**Slc22a22 – Solute carrier family 22 member 22, Mus musculus [Q8R0S9]**

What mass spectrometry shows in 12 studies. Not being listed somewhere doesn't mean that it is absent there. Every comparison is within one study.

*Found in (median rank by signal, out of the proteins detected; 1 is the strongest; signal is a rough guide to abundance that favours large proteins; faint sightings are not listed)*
• kidney tubules	#2100 of 6100 (2 studies, 1900 to 2300)
• kidney	#3000 of 6600 (9 studies, middle half 2100 to 3400)

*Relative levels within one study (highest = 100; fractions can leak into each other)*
• kidney 100, liver 7, brain 6
• kidney 100

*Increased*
• kidney of C57BL/6J mice | 4 weeks vs 1 week of age | quantified only in 4 weeks (n=10)

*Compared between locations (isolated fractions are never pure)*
• Mus musculus | kidney vs brain | 17-fold higher (n=2)